## Rhodotorula toruloides RHTO_08151, 40S ribosomal protein s29

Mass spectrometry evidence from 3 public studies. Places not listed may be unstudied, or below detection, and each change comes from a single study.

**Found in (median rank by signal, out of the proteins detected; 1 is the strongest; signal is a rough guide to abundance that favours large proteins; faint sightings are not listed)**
cultured cells	#49 of 2800 (3 studies, 12 to 420)

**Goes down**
xylose vs glucose as sole carbon source, in Rhodotorula toruloides CBS 14 cells grown in batch bioreactor cultures under nitrogen limitation: 1.6-fold (n=3)
adapted strain with 20 mmol/L H2O2 (171 h) vs parental strain without H2O2 (168 h), both in late stationary phase, in Rhodotorula toruloides cells grown on xylose in batch bioreactors: 1.9-fold (n=3)